## NCU00465 (Chaperone dnaJ) in Neurospora crassa

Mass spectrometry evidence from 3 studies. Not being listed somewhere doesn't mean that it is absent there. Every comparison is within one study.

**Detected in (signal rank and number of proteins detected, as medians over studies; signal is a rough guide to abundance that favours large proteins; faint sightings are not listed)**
- conidia: #900 of 3600 (1 study)
- cultured cells: #880 of 3200 (2 studies, 850 to 910)
- mycelium: #1100 of 3600 (1 study)